## TOLLIP, Toll-interacting protein, Homo sapiens [Q9H0E2] (entries 1 to 227 of 909)

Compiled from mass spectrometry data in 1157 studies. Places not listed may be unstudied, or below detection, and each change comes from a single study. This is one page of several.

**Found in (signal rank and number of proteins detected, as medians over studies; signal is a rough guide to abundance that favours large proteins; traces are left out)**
• placental villi [rank 170 of 3200 (1 study)]
• placental villi (Homo sapiens with Zika virus) [rank 210 of 3200 (1 study)]
• motor cortex [rank 240 of 3000 (1 study)]
• blood outgrowth endothelial cells [rank 460 of 8300 (1 study)]
• cardiac endothelial cells [rank 470 of 8400 (1 study)]
• kidney endothelial cells [rank 480 of 8500 (1 study)]
• lung endothelial cells [rank 510 of 8500 (1 study)]
• liver endothelial cells [rank 520 of 8400 (1 study)]
• stratum corneum [rank 360 of 3500 (1 study)]
• vertebra bone marrow [rank 500 of 5400 (1 study)]
• brain endothelial cells [rank 630 of 8500 (1 study)]
• perirhinal cortex [rank 490 of 4900 (1 study)]
• CA1 region of hippocampus [rank 540 of 5300 (1 study)]
• organotypic epidermis [rank 610 of 6700 (1 study)]
• intracranial artery [rank 170 of 420 (1 study)]
• entorhinal cortex [rank 580 of 4800 (1 study)]
• skin organoid epidermis [rank 750 of 7100 (1 study)]
• middle temporal gyrus [rank 510 of 3200 (1 study)]
• cerebral cortex [rank 680 of 5500 (5 studies, 600 to 1400)]
• skull bone marrow [rank 610 of 4300 (1 study)]
• sensorimotor cortex [rank 530 of 3200 (1 study)]
• intestine [rank 480 of 2600 (1 study)]
• small intestine epithelium [rank 280 of 890 (1 study)]
• pancreatic stroma [rank 700 of 5300 (1 study)]
• melanoma tumor [rank 510 of 2700 (1 study)]
• microglia [rank 840 of 7200 (1 study)]
• skin epidermis [rank 160 of 240 (1 study)]
• MUTZ-3 cells [rank 660 of 4200 (1 study)]
• head and neck squamous cell carcinoma tumor [rank 990 of 9200 (1 study)]
• anterior lens capsule [rank 780 of 5500 (1 study)]
• amygdala [rank 440 of 1700 (1 study)]
• esophageal epithelium [rank 560 of 2500 (1 study)]
• sweat [rank 340 of 920 (2 studies, 330 to 350)]
• cultured adipocytes [rank 870 of 6000 (1 study)]
• prostate cancer organoids [rank 960 of 7100 (1 study)]
• exocrine pancreas [rank 940 of 6700 (1 study)]
• iPSC-derived macrophages [rank 780 of 4500 (4 studies, 340 to 990)]
• pelvis bone marrow [rank 870 of 5500 (1 study)]
• IMR-90 cells [rank 1000 of 7500 (1 study)]
• substantia nigra [rank 830 of 4800 (3 studies, 630 to 850)]
• articular chondrocytes [rank 1000 of 7200 (1 study)]
• hippocampus [rank 800 of 4100 (4 studies, 620 to 1200)]
• pancreatic islets [rank 860 of 4700 (3 studies, 450 to 3300)]
• epidermal keratinocytes [rank 680 of 2900 (3 studies, 540 to 1500)]
• frontal cortex [rank 750 of 3500 (6 studies, 540 to 1300)]
• pancreatic β-like cell spheroids [rank 620 of 2400 (1 study)]
• epidermis of skin equivalent [rank 780 of 3700 (1 study)]
• jejunal enteroids [rank 1100 of 6700 (1 study)]
• mammary xenograft tumor (Homo sapiens with Mus musculus) [rank 1200 of 8100 (1 study)]
• brain [rank 940 of 4700 (5 studies, 390 to 1200)]
• neutrophils [rank 740 of 2900 (5 studies, 560 to 1600)]
• iPSC-derived endothelial cells [rank 1100 of 6700 (1 study)]
• occipital cortex [rank 860 of 3800 (1 study)]
• epidermis [rank 670 of 2300 (3 studies, 650 to 1300)]
• vertebra [rank 1100 of 5700 (1 study)]
• VL-17A cells [rank 1100 of 6100 (1 study)]
• temporal cortex [rank 980 of 4800 (2 studies, 740 to 1200)]
• bone marrow mesenchymal stem cells [rank 900 of 4000 (3 studies, 430 to 3100)]
• melanoma [rank 1200 of 7300 (3 studies, 530 to 1800)]
• brain organoids (Homo sapiens with Oropouche virus) [rank 1000 of 5200 (1 study)]
• parietal cortex [rank 880 of 3700 (1 study)]
• kidney organoids [rank 900 of 3800 (2 studies, 500 to 1300)]
• trigeminal ganglion [rank 700 of 2300 (1 study)]
• U-87 MG cells [rank 1300 of 7400 (3 studies, 1200 to 3600)]
• Ewing sarcoma cells [rank 1300 of 7300 (1 study)]
• medulloblastoma tumor [rank 1400 of 8300 (1 study)]
• iPSC-derived microglia [rank 1100 of 4800 (4 studies, 480 to 1400)]
• pelvis [rank 1100 of 5400 (1 study)]
• platelets [rank 910 of 3300 (6 studies, 600 to 1200)]
• MNT-1 cells [rank 1200 of 5800 (2 studies, 520 to 1900)]
• prostate cancer cells [rank 1200 of 5500 (2 studies, 780 to 1600)]
• blood neutrophils [rank 940 of 3500 (10 studies, middle half 750 to 1200)]
• sputum [rank 690 of 1800 (3 studies, 670 to 840)]
• jejunal mucosa [rank 1300 of 6400 (1 study)]
• circulating osteoprogenitor cells [rank 860 of 2900 (1 study)]
• pancreatic neuroendocrine neoplasm [rank 1400 of 7000 (1 study)]
• jejunal enterocytes [rank 1300 of 6200 (1 study)]
• aortic endothelial cells [rank 1300 of 6100 (2 studies, 510 to 2000)]
• esophagus [rank 950 of 3400 (5 studies, 630 to 1900)]
• gingival crevicular fluid (Homo sapiens with microbial community) [rank 810 of 2500 (1 study)]
• tubulointerstitium [rank 590 of 1300 (1 study)]
• LNCaP cells [rank 1300 of 6100 (6 studies, 560 to 2100)]
• duodenum [rank 570 of 1200 (1 study)]
• white matter [rank 840 of 2600 (5 studies, 630 to 1700)]
• choroid plexus organoids [rank 1300 of 6300 (1 study)]
• heart left ventricle [rank 1100 of 4300 (4 studies, 910 to 1500)]
• inner limiting membrane [rank 440 of 670 (1 study)]
• monocyte-derived macrophages [rank 1000 of 3900 (10 studies, middle half 940 to 1100)]
• prostate [rank 1200 of 4700 (2 studies, 850 to 1500)]
• COR-L24 cells [rank 1600 of 8500 (1 study)]
• temporal lobe [rank 1100 of 3800 (1 study)]
• lung adenocarcinoma cells [rank 1500 of 7100 (2 studies, 1200 to 1700)]
• mature monocyte-derived dendritic cells (Homo sapiens with human herpesvirus 1) [rank 1100 of 3800 (1 study)]
• germinal vesicle oocytes [rank 1400 of 6000 (1 study)]
• LGG275 astrocytoma cells [rank 1300 of 5300 (1 study)]
• high-grade glioma [rank 1000 of 3500 (2 studies, 640 to 1400)]
• type 2 skeletal muscle fibers [rank 760 of 1900 (1 study)]
• cartilage chondrocytes [rank 980 of 3100 (1 study)]
• colon goblet cells [rank 1400 of 6800 (1 study)]
• skeletal muscle fibers [rank 750 of 1800 (5 studies, 640 to 1400)]
• iPSC-derived dopaminergic neurons [rank 1700 of 8800 (1 study)]
• type 1 skeletal muscle fibers [rank 780 of 1900 (1 study)]
• induced hepatocytes [rank 1400 of 5900 (1 study)]
• dorsolateral prefrontal cortex [rank 970 of 2800 (1 study)]
• feces (microbial community with Homo sapiens) [rank 720 of 1600 (1 study)]
• mature monocyte-derived dendritic cells [rank 1100 of 3800 (1 study)]
• adrenal medulla [rank 900 of 2400 (1 study)]
• adrenal gland [rank 1500 of 6300 (3 studies, 780 to 2500)]
• OECM-1 cells [rank 1500 of 6700 (1 study)]
• cerebral organoids [rank 1500 of 6100 (7 studies, 650 to 2700)]
• A1847 cells [rank 1200 of 4400 (1 study)]
• medulloblastoma [rank 1600 of 7700 (2 studies, 1300 to 1900)]
• oral squamous cell carcinoma [rank 1300 of 4600 (1 study)]
• mature monocyte-derived dendritic cells (Homo sapiens with human herpesvirus 2) [rank 1200 of 3800 (1 study)]
• myoblasts (Homo sapiens with Zika virus) [rank 1100 of 3300 (1 study)]
• craniopharyngioma [rank 1100 of 3600 (1 study)]
• monocytes [rank 1000 of 3000 (3 studies, 850 to 1200)]
• thyroid gland [rank 1200 of 4100 (2 studies, 820 to 1600)]
• H441 cells [rank 1700 of 7600 (3 studies, 800 to 1700)]
• diffuse intrinsic pontine glioma cells [rank 1100 of 3300 (1 study)]
• liver spheroids [rank 1200 of 3700 (2 studies, 940 to 1400)]
• olfactory bulb [rank 1000 of 2700 (1 study)]
• induced neurons [rank 1500 of 5900 (5 studies, 820 to 2300)]
• alveoli [rank 730 of 1400 (1 study)]
• glioblastoma cells [rank 1600 of 6400 (5 studies, 670 to 4500)]
• adipocytes [rank 1200 of 3700 (2 studies, 760 to 1600)]
• uterine fluid [rank 960 of 2400 (1 study)]
• monocyte-derived mature dendritic cells (Homo sapiens with Human alphaherpesvirus 1) [rank 1200 of 3900 (1 study)]
• Panc-1 cells [rank 1500 of 5900 (7 studies, 1000 to 2100)]
• monocyte-derived mature dendritic cells [rank 1200 of 3900 (1 study)]
• VCaP cells [rank 1600 of 6300 (2 studies, 1400 to 1800)]
• gingival fibroblasts (Homo sapiens with Human alphaherpesvirus 1) [rank 1400 of 5200 (1 study)]
• pancreas [rank 1200 of 3600 (6 studies, 830 to 1700)]
• testis [rank 1200 of 3900 (2 studies, 1100 to 1400)]
• skull [rank 1300 of 4200 (2 studies, 1100 to 1500)]
• monocyte-derived mature dendritic cells (Homo sapiens with Human alphaherpesvirus 2) [rank 1300 of 3900 (1 study)]
• PANC-1 and stellate cell co-culture [rank 950 of 2200 (1 study)]
• OPM-2 cells [rank 1800 of 8100 (1 study)]
• valve interstitial cells [rank 1800 of 7600 (1 study)]
• iPSC-derived astrocytes (Homo sapiens with JC polyomavirus) [rank 1800 of 7600 (1 study)]
• femoral artery [rank 1200 of 3600 (1 study)]
• subcutaneous adipose tissue [rank 1100 of 3100 (4 studies, 780 to 1600)]
• bone marrow mesenchymal stromal cells [rank 1400 of 4800 (2 studies, 1300 to 1500)]
• primary hepatocytes [rank 1500 of 5400 (2 studies, 1400 to 1600)]
• MDA-MB-415 cells [rank 1300 of 4000 (1 study)]
• skin tumor [rank 1700 of 6500 (1 study)]
• limbal epithelial stem cells [rank 1300 of 4100 (1 study)]
• intestinal organoid monolayers (Homo sapiens with microbial community) [rank 1700 of 6300 (1 study)]
• aortic valve [rank 1300 of 3800 (1 study)]
• monocytes (Homo sapiens with Zika virus) [rank 1100 of 2800 (1 study)]
• bile duct [rank 1400 of 4600 (1 study)]
• astrocytes [rank 1500 of 4800 (2 studies, 1300 to 1600)]
• BT-20 cells [rank 1600 of 6000 (2 studies, 580 to 2700)]
• hepatocytes [rank 1300 of 3500 (7 studies, 770 to 2400)]
• prefrontal cortex [rank 850 of 1600 (3 studies, 530 to 1500)]
• iPSC-derived astrocytes [rank 1700 of 6800 (4 studies, 960 to 2600)]
• glioblastoma tumor [rank 1200 of 3100 (1 study)]
• meninges [rank 1100 of 2800 (2 studies, 780 to 1500)]
• synovial fibroblasts [rank 1400 of 4100 (2 studies, 1000 to 1700)]
• skin fibroblasts [rank 1400 of 4300 (8 studies, middle half 1200 to 2000)]
• left ventricle [rank 1500 of 5000 (5 studies, 1200 to 2100)]
• liver [rank 1500 of 4700 (19 studies, middle half 1300 to 1700)]
• breast tumor [rank 1400 of 4100 (7 studies, 930 to 2200)]
• OE19 cells [rank 1200 of 3200 (1 study)]
• cardiac fibroblasts [rank 1400 of 3900 (1 study)]
• coronary artery endothelial cells [rank 1300 of 3900 (4 studies, 890 to 2000)]
• liver metastasis [rank 1800 of 7000 (1 study)]
• dentate gyrus [rank 1500 of 4900 (1 study)]
• infrarenal aorta [rank 1000 of 2300 (1 study)]
• bronchial epithelial cells (Homo sapiens with Severe acute respiratory syndrome coronavirus 2) [rank 1600 of 5400 (1 study)]
• bronchoalveolar lavage fluid [rank 970 of 2000 (3 studies, 600 to 1300)]
• skin [rank 1200 of 2900 (11 studies, middle half 700 to 1500)]
• retinal pigment epithelium [rank 1900 of 7100 (1 study)]
• MV4-11 cells [rank 1800 of 6300 (6 studies, 770 to 3500)]
• patient-derived tumoroids [rank 1800 of 6600 (1 study)]
• olfactory neuroepithelial cells [rank 1200 of 2900 (1 study)]
• white blood cells [rank 1000 of 2100 (2 studies, 280 to 1800)]
• MKL-1 cells (Homo sapiens with Merkel cell polyomavirus) [rank 1400 of 3900 (1 study)]
• carotid artery [rank 1000 of 2200 (1 study)]
• premotor cortex [rank 1400 of 3700 (1 study)]
• peripheral blood leukemia cells [rank 1700 of 5600 (3 studies, 1600 to 2000)]
• peripheral blood AML blasts [rank 1700 of 5500 (1 study)]
• NCI-H660 cells [rank 2200 of 9500 (1 study)]
• saliva [rank 780 of 1200 (1 study)]
• 2-cell embryo [rank 1800 of 6100 (1 study)]
• bronchial epithelial cells (Homo sapiens with Severe acute respiratory syndrome-related coronavirus) [rank 1700 of 5400 (1 study)]
• iPSC-derived midbrain dopaminergic neurons [rank 1900 of 6800 (2 studies, 1400 to 2300)]
• MDA-MB-231-LM2 cells [rank 1700 of 5600 (1 study)]
• iPSC-derived neurons [rank 1900 of 6900 (5 studies, 1000 to 2300)]
• DLD-1 cells [rank 1800 of 6600 (5 studies, 1600 to 2300)]
• T47D cells [rank 1600 of 4800 (7 studies, 1200 to 2600)]
• gastric tumor stroma [rank 900 of 1500 (1 study)]
• leukemic stem/progenitor cells [rank 2000 of 7800 (1 study)]
• MelJuSo cells [rank 1900 of 6700 (1 study)]
• HepaRG cells [rank 1100 of 2200 (3 studies, 950 to 1300)]
• glomeruli [rank 910 of 1600 (3 studies, 240 to 1200)]
• tumor-associated macrophages [rank 1600 of 4700 (2 studies, 1300 to 1900)]
• Huh7 cells (Homo sapiens with SARS coronavirus) [rank 1800 of 6500 (1 study)]
• amnion [rank 1100 of 2100 (1 study)]
• right ventricle myocardium [rank 1200 of 2600 (1 study)]
• foreskin fibroblasts [rank 1700 of 5100 (2 studies, 1600 to 1700)]
• pheochromocytoma cells [rank 1400 of 3600 (1 study)]
• kidney [rank 1300 of 3100 (8 studies, middle half 1000 to 1600)]
• differentiated neural progenitor cells [rank 1800 of 5900 (1 study)]
• lung microvascular endothelial cells [rank 1600 of 4600 (1 study)]
• K029A cells [rank 1900 of 6600 (1 study)]
• paraganglioma [rank 1400 of 3500 (1 study)]
• pericytes [rank 1900 of 6500 (1 study)]
• glomerulus [rank 1000 of 1900 (3 studies, 830 to 2000)]
• dermal fibroblasts [rank 1700 of 5300 (10 studies, middle half 1300 to 1900)]
• heart [rank 1600 of 4300 (2 studies, 1300 to 1900)]
• Huh7 cells (Homo sapiens with MERS coronavirus) [rank 2000 of 6900 (1 study)]
• HEK293A cells [rank 1600 of 4400 (1 study)]
• myoblasts [rank 1200 of 2700 (2 studies, 1100 to 1400)]
• KM12C cells [rank 2000 of 6800 (1 study)]
• macrophages [rank 1400 of 3600 (2 studies, 1300 to 1500)]
• OMM2.5 cells [rank 1400 of 3400 (1 study)]
• Hep3B2.1-7 cells [rank 1900 of 6600 (1 study)]
• BJ-5ta cells [rank 1900 of 6400 (1 study)]
• astrocytes (Homo sapiens with Severe acute respiratory syndrome coronavirus 2) [rank 1800 of 5600 (1 study)]
• SK-BR-3 cells [rank 1800 of 5600 (3 studies, 1600 to 2900)]
• right atrial appendage [rank 1500 of 3900 (1 study)]
• pancreatic ductal adenocarcinoma xenograft (Homo sapiens with Mus musculus) [rank 1300 of 2800 (1 study)]
• SCC-25 cells [rank 1400 of 3300 (1 study)]
• retina [rank 1500 of 4100 (2 studies, 1100 to 2000)]
• intestinal epithelial cell monolayers [rank 1800 of 5500 (1 study)]
• cerebellum [rank 1500 of 3700 (5 studies, 1300 to 2000)]